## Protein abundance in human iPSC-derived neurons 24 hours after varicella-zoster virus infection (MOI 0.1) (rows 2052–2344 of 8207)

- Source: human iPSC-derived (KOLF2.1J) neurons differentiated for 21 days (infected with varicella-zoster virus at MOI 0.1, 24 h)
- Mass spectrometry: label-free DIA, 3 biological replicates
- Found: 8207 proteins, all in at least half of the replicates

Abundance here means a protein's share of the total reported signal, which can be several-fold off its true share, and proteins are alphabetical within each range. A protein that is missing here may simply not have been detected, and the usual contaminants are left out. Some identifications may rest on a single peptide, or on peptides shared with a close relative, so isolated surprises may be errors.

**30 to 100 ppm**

| gene name | accession | description |
| --- | --- | --- |
| AAGAB | Q6PD74 | Alpha- and gamma-adaptin-binding protein p34 |
| ABCF1 | Q8NE71 | ATP-binding cassette sub-family F member 1 |
| ABI1 | Q8IZP0 | Abl interactor 1 |
| ACAA1 | P09110 | 3-ketoacyl-CoA thiolase, peroxisomal |
| ACAD9 | Q9H845 | Complex I assembly factor ACAD9, mitochondrial |
| ACADVL | P49748 | Very long-chain specific acyl-CoA dehydrogenase, mitochondrial |
| ACBD3 | Q9H3P7 | Golgi resident protein GCP60 |
| ACO1 | P21399 | Cytoplasmic aconitate hydratase |
| ADSL | P30566 | Adenylosuccinate lyase |
| AGL | P35573 | Glycogen debranching enzyme |
| AGTPBP1 | Q9UPW5 | Cytosolic carboxypeptidase 1 |
| AK2 | P54819 | Adenylate kinase 2, mitochondrial |
| ANGPTL1/ANGPTL2 | O95841 | Angiopoietin-related protein 1 |
| ANK3 | Q12955 | Ankyrin-3 |
| ANXA7 | P20073 | Annexin A7 |
| APLP2 | Q06481 | Amyloid beta precursor like protein 2 |
| ARFGAP1 | Q8N6T3 | ADP-ribosylation factor GTPase-activating protein 1 |
| ARHGAP21 | Q5T5U3 | Rho GTPase-activating protein 21 |
| ARID3B | Q8IVW6 | AT-rich interactive domain-containing protein 3B |
| ARMC1 | Q9NVT9 | Armadillo repeat-containing protein 1 |
| ARMC10 | Q8N2F6 | Armadillo repeat-containing protein 10 |
| ARMC6 | Q6NXE6 | Armadillo repeat-containing protein 6 |
| ARVCF | O00192 | Splicing regulator ARVCF |
| ASAP1 | Q9ULH1 | Arf-GAP with SH3 domain, ANK repeat and PH domain-containing protein 1 |
| ATP13A1 | Q9HD20 | Endoplasmic reticulum transmembrane helix translocase |
| ATP2B4 | P23634 | Plasma membrane calcium-transporting ATPase 4 |
| ATXN7L3B | Q96GX2 | Ataxin-7-like protein 3B |
| BCL2L13 | Q9BXK5 | Bcl-2-like protein 13 |
| C2CD5 | Q86YS7 | C2 domain-containing protein 5 |
| CACNA2D2 | Q9NY47 | Voltage-dependent calcium channel subunit alpha-2/delta-2 |
| CAMK1D | Q8IU85 | Calcium/calmodulin-dependent protein kinase type 1D |
| CAMK2D | Q13557 | Calcium/calmodulin-dependent protein kinase type II subunit delta |
| CAMSAP1 | Q5T5Y3 | Calmodulin-regulated spectrin-associated protein 1 |
| CAMSAP2 | Q08AD1 | Calmodulin-regulated spectrin-associated protein 2 |
| CAPN5 | O15484 | Calpain-5 |
| CAPNS2/CAPNS1 | Q96L46 | Calpain small subunit 2 |
| CBLB | Q13191 | E3 ubiquitin-protein ligase CBL-B |
| CDC5L | Q99459 | Cell division cycle 5-like protein |
| CELF3/CELF4 | Q5SZQ8 | CUGBP Elav-like family member 3 |
| CEPT1 | Q9Y6K0 | Choline/ethanolaminephosphotransferase 1 |
| CERS6 | Q6ZMG9 | Ceramide synthase 6 |
| CHCHD3 | Q9NX63 | MICOS complex subunit MIC19 |
| CHD2 | O14647 | Chromodomain-helicase-DNA-binding protein 2 |
| CHID1 | Q9BWS9 | Chitinase domain-containing protein 1 |
| CHMP1A | Q9HD42 | Charged multivesicular body protein 1a |
| CHMP5 | Q9NZZ3 | Charged multivesicular body protein 5 |
| CHN1 | P15882 | N-chimaerin |
| CHTOP | Q9Y3Y2 | Chromatin target of PRMT1 protein |
| CLCN3 | P51790 | H(+)/Cl(-) exchange transporter 3 |
| CLPB | Q9H078 | Mitochondrial disaggregase |
| CLPP | Q16740 | ATP-dependent Clp protease proteolytic subunit, mitochondrial |
| CLUH | O75153 | Clustered mitochondria protein homolog |
| CNOT1 | A5YKK6 | CCR4-NOT transcription complex subunit 1 |
| CNPY3 | Q9BT09 | Protein canopy homolog 3 |
| CPD | O75976 | Carboxypeptidase D |
| CPEB4 | Q17RY0 | Cytoplasmic polyadenylation element-binding protein 4 |
| CPLX2 | Q6PUV4 | Complexin-2 |
| CPOX | P36551 | Oxygen-dependent coproporphyrinogen-III oxidase, mitochondrial |
| CRYZ | Q08257 | Quinone oxidoreductase |
| CSNK1G2/CSNK1G1/CSNK1G3 | P78368 | Casein kinase I isoform gamma-2 |
| CSRP1 | P21291 | Cysteine and glycine-rich protein 1 |
| CZIB | Q9NWV4 | CXXC motif containing zinc binding protein |
| DAB2IP | Q5VWQ8 | Disabled homolog 2-interacting protein |
| DAP3 | P51398 | Small ribosomal subunit protein mS29 |
| DBT | P11182 | Lipoamide acyltransferase component of branched-chain alpha-keto acid dehydrogenase complex, mitochondrial |
| DCAKD | Q8WVC6 | Dephospho-CoA kinase domain-containing protein |
| DDI2 | Q5TDH0 | Protein DDI1 homolog 2 |
| DGUOK | Q16854 | Deoxyguanosine kinase, mitochondrial |
| DICER1 | Q9UPY3 | Endoribonuclease Dicer |
| DMTN | Q08495 | Dematin |
| DOCK7 | Q96N67 | Dedicator of cytokinesis protein 7 |
| DRG1 | Q9Y295 | Developmentally-regulated GTP-binding protein 1 |
| DST | Q03001 | Dystonin |
| DTYMK | P23919 | Thymidylate kinase |
| EDC3 | Q96F86 | Enhancer of mRNA-decapping protein 3 |
| EFHD2 | Q96C19 | EF-hand domain-containing protein D2 |
| EFNB3 | Q15768 | Ephrin-B3 |
| EHD4/EHD3 | Q9H223 | EH domain-containing protein 4 |
| EIF4G3 | O43432 | Eukaryotic translation initiation factor 4 gamma 3 |
| EMC3 | Q9P0I2 | ER membrane protein complex subunit 3 |
| EMC7 | Q9NPA0 | Endoplasmic reticulum membrane protein complex subunit 7 |
| EPHB3 | P54753 | Ephrin type-B receptor 3 |
| EPS15L1 | Q9UBC2 | Epidermal growth factor receptor substrate 15-like 1 |
| ERH | P84090 | Enhancer of rudimentary homolog |
| ERI3 | O43414 | ERI1 exoribonuclease 3 |
| EXOG | Q9Y2C4 | Nuclease EXOG, mitochondrial |
| FBXO41 | Q8TF61 | F-box only protein 41 |
| FERMT2/FERMT1 | Q96AC1 | Fermitin family homolog 2 |
| FHL1 | Q13642 | Four and a half LIM domains protein 1 |
| FIBP | O43427 | Acidic fibroblast growth factor intracellular-binding protein |
| FLAD1 | Q8NFF5 | FAD synthase |
| FRK | P42685 | Tyrosine-protein kinase FRK |
| FXR2 | P51116 | RNA-binding protein FXR2 |
| FYTTD1 | Q96QD9 | UAP56-interacting factor |
| GABARAPL1 | Q9H0R8 | Gamma-aminobutyric acid receptor-associated protein-like 1 |
| GABRA3 | P34903 | Gamma-aminobutyric acid receptor subunit alpha-3 |
| GALNT2 | Q10471 | Polypeptide N-acetylgalactosaminyltransferase 2 |
| GAR1 | Q9NY12 | H/ACA ribonucleoprotein complex subunit 1 |
| GCDH | Q92947 | Glutaryl-CoA dehydrogenase, mitochondrial |
| GFPT1 | Q06210 | Glutamine--fructose-6-phosphate aminotransferase [isomerizing] 1 |
| GGA1 | Q9UJY5 | ADP-ribosylation factor-binding protein GGA1 |
| GMPPB | Q9Y5P6 | Mannose-1-phosphate guanylyltransferase catalytic subunit beta |
| GMPR2 | Q9P2T1 | GMP reductase 2 |
| GRK5 | P34947 | G protein-coupled receptor kinase 5 |
| GRPEL1 | Q9HAV7 | GrpE protein homolog 1, mitochondrial |
| GSTZ1 | O43708 | Maleylacetoacetate isomerase |
| GTF2F2 | P13984 | General transcription factor IIF subunit 2 |
| GYS1 | P13807 | Glycogen [starch] synthase, muscle |
| HCFC1 | P51610 | Host cell factor 1 |
| HECW1 | Q76N89 | E3 ubiquitin-protein ligase HECW1 |
| HID1 | Q8IV36 | Protein HID1 |
| HSD17B7 | P56937 | 3-keto-steroid reductase/17-beta-hydroxysteroid dehydrogenase 7 |
| IDH3B | O43837 | Isocitrate dehydrogenase [NAD] subunit beta, mitochondrial |
| IDH3G | P51553 | Isocitrate dehydrogenase [NAD] subunit gamma, mitochondrial |
| IK | Q13123 | Protein Red |
| IMPDH1 | P20839 | Inosine-5'-monophosphate dehydrogenase 1 |
| IPO4 | Q8TEX9 | Importin-4 |
| IQSEC1 | Q6DN90 | IQ motif and SEC7 domain-containing protein 1 |
| ITSN1 | Q15811 | Intersectin-1 |
| KCNQ2 | O43526 | Potassium voltage-gated channel subfamily KQT member 2 |
| KDM1A | O60341 | Lysine-specific histone demethylase 1A |
| KIAA0930 | Q6ICG6 | Uncharacterized protein KIAA0930 |
| KIF13A/KIF13B | Q9H1H9 | Kinesin-like protein KIF13A |
| KIF5A | Q12840 | Kinesin heavy chain isoform 5A |
| KPNA1 | P52294 | Importin subunit alpha-5 |
| LAMTOR2 | Q9Y2Q5 | Ragulator complex protein LAMTOR2 |
| LAMTOR3 | Q9UHA4 | Ragulator complex protein LAMTOR3 |
| LARS2 | Q15031 | Leucine--tRNA ligase, mitochondrial |
| LBR | Q14739 | Delta(14)-sterol reductase LBR |
| LRRFIP1 | Q32MZ4 | Leucine-rich repeat flightless-interacting protein 1 |
| LRSAM1 | Q6UWE0 | E3 ubiquitin-protein ligase LRSAM1 |
| MAOA | P21397 | Amine oxidase [flavin-containing] A |
| MAPK10 | P53779 | Mitogen-activated protein kinase 10 |
| MAPK12 | P53778 | Mitogen-activated protein kinase 12 |
| MAPK15 | Q8TD08 | Mitogen-activated protein kinase 15 |
| MAST1 | Q9Y2H9 | Microtubule-associated serine/threonine-protein kinase 1 |
| MB21D2 | Q8IYB1 | Nucleotidyltransferase MB21D2 |
| METAP1 | P53582 | Methionine aminopeptidase 1 |
| MFGE8 | Q08431 | Lactadherin |
| MFSD10 | Q14728 | Major facilitator superfamily domain-containing protein 10 |
| MOB1B/MOB1A | Q7L9L4 | MOB kinase activator 1B |
| MRPL11 | Q9Y3B7 | Large ribosomal subunit protein uL11m |
| MRPL15 | Q9P015 | Large ribosomal subunit protein uL15m |
| MRPL16 | Q9NX20 | Large ribosomal subunit protein uL16m |
| MRPL17 | Q9NRX2 | Large ribosomal subunit protein bL17m |
| MRPL39 | Q9NYK5 | Large ribosomal subunit protein mL39 |
| MRPL47 | Q9HD33 | Large ribosomal subunit protein uL29m |
| MRPL55 | Q7Z7F7 | Large ribosomal subunit protein mL55 |
| MRPS10 | P82664 | Small ribosomal subunit protein uS10m |
| MRPS17 | Q9Y2R5 | Small ribosomal subunit protein uS17m |
| MRPS18B | Q9Y676 | Small ribosomal subunit protein mS40 |
| MRPS9 | P82933 | Small ribosomal subunit protein uS9m |
| MSH2 | P43246 | DNA mismatch repair protein Msh2 |
| MT-CO1 | P00395 | Cytochrome c oxidase subunit 1 |
| MTAP | Q13126 | S-methyl-5'-thioadenosine phosphorylase |
| MTFR1L | Q9H019 | Mitochondrial fission regulator 1-like |
| NAA10 | P41227 | N-alpha-acetyltransferase 10 |
| NAA50 | Q9GZZ1 | N-alpha-acetyltransferase 50 |
| NAPG | Q99747 | Gamma-soluble NSF attachment protein |
| NARS2 | Q96I59 | Asparaginyl-tRNA synthetase |
| NAT14 | Q8WUY8 | Probable N-acetyltransferase 14 |
| NCBP2 | P52298 | Nuclear cap-binding protein subunit 2 |
| NDRG1 | Q92597 | Protein NDRG1 |
| NDUFA6 | P56556 | NADH dehydrogenase [ubiquinone] 1 alpha subcomplex subunit 6 |
| NDUFA7 | O95182 | NADH dehydrogenase [ubiquinone] 1 alpha subcomplex subunit 7 |
| NDUFAF4 | Q9P032 | NADH dehydrogenase [ubiquinone] 1 alpha subcomplex assembly factor 4 |
| NDUFB7 | P17568 | NADH dehydrogenase [ubiquinone] 1 beta subcomplex subunit 7 |
| NDUFS8 | O00217 | NADH dehydrogenase [ubiquinone] iron-sulfur protein 8, mitochondrial |
| NECAB2 | Q7Z6G3 | N-terminal EF-hand calcium-binding protein 2 |
| NECTIN2 | Q92692 | Nectin-2 |
| NLGN4X/NLGN4Y | Q8N0W4 | Neuroligin-4, X-linked |
| NME3 | Q13232 | Nucleoside diphosphate kinase 3 |
| NQO2 | P16083 | Ribosyldihydronicotinamide dehydrogenase [quinone] |
| NRCAM | Q92823 | Neuronal cell adhesion molecule |
| NSUN2 | Q08J23 | RNA cytosine C(5)-methyltransferase NSUN2 |
| NUP93 | Q8N1F7 | Nuclear pore complex protein Nup93 |
| OCIAD1 | Q9NX40 | OCIA domain-containing protein 1 |
| OCRL | Q01968 | Inositol polyphosphate 5-phosphatase OCRL |
| OPA3 | Q9H6K4 | Optic atrophy 3 protein |
| PANX1 | Q96RD7 | Pannexin-1 |
| PCDH1 | Q08174 | Protocadherin-1 |
| PCSK1 | P29120 | Neuroendocrine convertase 1 |
| PDE2A | O00408 | cGMP-dependent 3',5'-cyclic phosphodiesterase |
| PDHX | O00330 | Pyruvate dehydrogenase protein X component, mitochondrial |
| PEX11B | O96011 | Peroxisomal membrane protein 11B |
| PFDN1 | O60925 | Prefoldin subunit 1 |
| PFDN2 | Q9UHV9 | Prefoldin subunit 2 |
| PIGK | Q92643 | GPI-anchor transamidase |
| PITPNB | P48739 | Phosphatidylinositol transfer protein beta isoform |
| PITRM1 | Q5JRX3 | Presequence protease, mitochondrial |
| PLXNA2 | O75051 | Plexin-A2 |
| PNPT1 | Q8TCS8 | Polyribonucleotide nucleotidyltransferase 1, mitochondrial |
| POLR2C | P19387 | DNA-directed RNA polymerase II subunit RPB3 |
| PPP1R21 | Q6ZMI0 | Protein phosphatase 1 regulatory subunit 21 |
| PPP3CC | P48454 | Serine/threonine-protein phosphatase 2B catalytic subunit gamma isoform |
| PPP6R3 | Q5H9R7 | Serine/threonine-protein phosphatase 6 regulatory subunit 3 |
| PPT1 | P50897 | Palmitoyl-protein thioesterase 1 |
| PQBP1 | O60828 | Polyglutamine-binding protein 1 |
| PRDX4 | Q13162 | Peroxiredoxin-4 |
| PREB | Q9HCU5 | Guanine nucleotide-exchange factor SEC12 |
| PRKAA1 | Q13131 | 5'-AMP-activated protein kinase catalytic subunit alpha-1 |
| PRKAG2/PRKAG1 | Q9UGJ0 | 5'-AMP-activated protein kinase subunit gamma-2 |
| PRMT2 | P55345 | Protein arginine N-methyltransferase 2 |
| PRPF6 | O94906 | Pre-mRNA-processing factor 6 |
| PTBP1 | P26599 | Polypyrimidine tract-binding protein 1 |
| PTP4A1 | Q93096 | Protein tyrosine phosphatase type IVA 1 |
| PTPN23 | Q9H3S7 | Tyrosine-protein phosphatase non-receptor type 23 |
| PTPN9 | P43378 | Tyrosine-protein phosphatase non-receptor type 9 |
| PTPRF | P10586 | Receptor-type tyrosine-protein phosphatase F |
| PUDP | Q08623 | Pseudouridine-5'-phosphatase |
| PWP1 | Q13610 | Periodic tryptophan protein 1 homolog |
| RAP1GAP | P47736 | Rap1 GTPase-activating protein 1 |
| RAP2A | P10114 | Ras-related protein Rap-2a |
| RBX1 | P62877 | E3 ubiquitin-protein ligase RBX1 |
| RMDN3 | Q96TC7 | Regulator of microtubule dynamics protein 3 |
| RNF7 | Q9UBF6 | RING-box protein 2 |
| RPL39P5/RPL39 | Q59GN2 | Putative ribosomal protein eL39-like 5 |
| RRAGA/RRAGB | Q7L523 | Ras-related GTP-binding protein A |
| RUFY2 | Q8WXA3 | RUN and FYVE domain-containing protein 2 |
| RUSF1 | Q96GQ5 | RUS family member 1 |
| SAMHD1 | Q9Y3Z3 | Deoxynucleoside triphosphate triphosphohydrolase SAMHD1 |
| SBF1 | O95248 | Myotubularin-related protein 5 |
| SCG2 | P13521 | Secretogranin-2 |
| SCYL2 | Q6P3W7 | SCY1-like protein 2 |
| SEC13 | P55735 | Protein SEC13 homolog |
| SEC24B | O95487 | Protein transport protein Sec24B |
| SEC62 | Q99442 | Translocation protein SEC62 |
| SELENOH | Q8IZQ5 | Selenoprotein H |
| SELENOT | P62341 | Thioredoxin reductase-like selenoprotein T |
| SEMA4C | Q9C0C4 | Semaphorin-4C |
| SEPTIN8 | Q92599 | Septin-8 |
| SH3GLB2 | Q9NR46 | Endophilin-B2 |
| SKIC8 | Q9GZS3 | Superkiller complex protein 8 |
| SLC22A17 | Q8WUG5 | Solute carrier family 22 member 17 |
| SLC30A9 | Q6PML9 | Proton-coupled zinc antiporter SLC30A9, mitochondrial |
| SLC8A2 | Q9UPR5 | Sodium/calcium exchanger 2 |
| SLIRP | Q9GZT3 | SRA stem-loop-interacting RNA-binding protein, mitochondrial |
| SLK | Q9H2G2 | STE20-like serine/threonine-protein kinase |
| SMAP2 | Q8WU79 | Stromal membrane-associated protein 2 |
| SNRNP40 | Q96DI7 | U5 small nuclear ribonucleoprotein 40 kDa protein |
| SNX18 | Q96RF0 | Sorting nexin-18 |
| SRPRB | Q9Y5M8 | Signal recognition particle receptor subunit beta |
| SRR | Q9GZT4 | Serine racemase |
| SRSF5 | Q13243 | Serine/arginine-rich splicing factor 5 |
| STAU2 | Q9NUL3 | Double-stranded RNA-binding protein Staufen homolog 2 |
| STK24/STK26 | Q9Y6E0 | Serine/threonine-protein kinase 24 |
| STK3/STK4 | Q13188 | Serine/threonine-protein kinase 3 |
| SUMO1/SUMO1P1 | P63165 | Small ubiquitin-related modifier 1 |
| SYT5 | O00445 | Synaptotagmin-5 |
| TANC2 | Q9HCD6 | Protein TANC2 |
| TBCE | Q15813 | Tubulin-specific chaperone E |
| TCEA1/TCEA2 | P23193 | Transcription elongation factor A protein 1 |
| TCERG1 | O14776 | Transcription elongation regulator 1 |
| TCOF1 | Q13428 | Treacle protein |
| THSD7A | Q9UPZ6 | Thrombospondin type-1 domain-containing protein 7A |
| THYN1 | Q9P016 | Thymocyte nuclear protein 1 |
| TLE3/TLE2/TLE1/… | Q04726 | Transducin-like enhancer protein 3 |
| TMCO1 | Q9UM00 | Calcium load-activated calcium channel |
| TMEM205 | Q6UW68 | Transmembrane protein 205 |
| TMLHE | Q9NVH6 | Trimethyllysine dioxygenase, mitochondrial |
| TMX3 | Q96JJ7 | Protein disulfide-isomerase TMX3 |
| TRAPPC1 | Q9Y5R8 | Trafficking protein particle complex subunit 1 |
| TRAPPC3 | O43617 | Trafficking protein particle complex subunit 3 |
| TRIM36 | Q9NQ86 | E3 ubiquitin-protein ligase TRIM36 |
| TRIM71 | Q2Q1W2 | E3 ubiquitin-protein ligase TRIM71 |
| TRNT1 | Q96Q11 | CCA tRNA nucleotidyltransferase 1, mitochondrial |
| TSPAN31/TSPAN13 | Q12999 | Tetraspanin-31 |
| TTBK1 | Q5TCY1 | Tau-tubulin kinase 1 |
| TTC5 | Q8N0Z6 | Tetratricopeptide repeat protein 5 |
| TXNDC9 | O14530 | Thioredoxin domain-containing protein 9 |
| UBLCP1 | Q8WVY7 | Ubiquitin-like domain-containing CTD phosphatase 1 |
| UBXN1 | Q04323 | UBX domain-containing protein 1 |
| UBXN6 | Q9BZV1 | UBX domain-containing protein 6 |
| UCHL3 | P15374 | Ubiquitin carboxyl-terminal hydrolase isozyme L3 |
| UFC1 | Q9Y3C8 | Ubiquitin-fold modifier-conjugating enzyme 1 |
| UMPS | P11172 | Uridine 5'-monophosphate synthase |
| UNC13A | Q9UPW8 | Protein unc-13 homolog A |
| UNC5C | O95185 | Netrin receptor UNC5C |
| UROD | P06132 | Uroporphyrinogen decarboxylase |
| USP11 | P51784 | Ubiquitin carboxyl-terminal hydrolase 11 |
| USP15 | Q9Y4E8 | Ubiquitin carboxyl-terminal hydrolase 15 |
| USP47 | Q96K76 | Ubiquitin carboxyl-terminal hydrolase 47 |
| VPS13C | Q709C8 | Intermembrane lipid transfer protein VPS13C |
| VPS16 | Q9H269 | Vacuolar protein sorting-associated protein 16 homolog |
| VPS51 | Q9UID3 | Vacuolar protein sorting-associated protein 51 homolog |
| WASHC5 | Q12768 | WASH complex subunit 5 |
| WDR18 | Q9BV38 | WD repeat-containing protein 18 |
| WDR48 | Q8TAF3 | WD repeat-containing protein 48 |
| WIPI2 | Q9Y4P8 | WD repeat domain phosphoinositide-interacting protein 2 |
| XPR1 | Q9UBH6 | Solute carrier family 53 member 1 |
| YTHDF1/YTHDF3 | Q9BYJ9 | YTH domain-containing family protein 1 |
| ZFR | Q96KR1 | Zinc finger RNA-binding protein |
| ZNF428 | Q96B54 | Zinc finger protein 428 |